# MOB-like protein phocein (mob-4) in Caenorhabditis elegans

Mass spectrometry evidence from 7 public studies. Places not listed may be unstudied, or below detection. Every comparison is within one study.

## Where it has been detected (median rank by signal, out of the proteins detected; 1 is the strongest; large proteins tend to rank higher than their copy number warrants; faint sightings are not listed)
* whole body; #2800 of 5700 (2 studies, 2200 to 3400)
* dauer larva; #2200 of 3100 (1 study)
* whole organism; #3000 of 5300 (1 study)
* whole animal; #3500 of 6000 (1 study)
* L4 larva; #4100 of 6000 (1 study)

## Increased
* whole adult Caenorhabditis elegans worms fed E. coli HT115; tif-1A RNAi vs control RNAi at adult day 12: 1.9x (n=5)

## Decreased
* whole adult Caenorhabditis elegans worms fed E. coli HT115; adult day 12 vs adult day 2, both control RNAi: 1.6x (n=5)